vir (Protein virilizer) in Drosophila melanogaster

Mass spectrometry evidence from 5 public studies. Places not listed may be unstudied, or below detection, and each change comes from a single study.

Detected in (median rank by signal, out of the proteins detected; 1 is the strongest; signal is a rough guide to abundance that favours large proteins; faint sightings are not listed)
S2R+ cells | #1400 of 4200 (1 study)

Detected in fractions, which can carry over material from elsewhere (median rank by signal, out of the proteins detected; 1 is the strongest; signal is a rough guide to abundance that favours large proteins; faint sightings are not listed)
embryo, nuclear matrix | #270 of 1300 (1 study)
Kc167 cells, nucleus | #500 of 3600 (1 study)

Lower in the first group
Fl(2)d knockdown vs lacZ control knockdown, in Drosophila S2R+ cells: 88x (n=4)
Virilizer knockdown vs lacZ control knockdown, in Drosophila S2R+ cells: 51x (n=4)

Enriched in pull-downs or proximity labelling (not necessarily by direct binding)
Stwl antibody pull-down vs rabbit IgG control pull-down, in anti-Stwl immunoprecipitates from Drosophila Kc167 cells: 4.8x (n=3)
UV crosslinked vs non-crosslinked, in oligo-dT polyA+ RNA pull-downs from Drosophila S2 cells: 4.6x (n=3)
Myc-GFP-Hakai long pull-down vs Myc-GFP alone, in GFP-trap pull-downs from Drosophila S2R+ cells: quantified only in Hakai long (n=2)
Myc-GFP-Hakai short pull-down vs Myc-GFP alone, in GFP-trap pull-downs from Drosophila S2R+ cells: quantified only in Hakai short (n=2)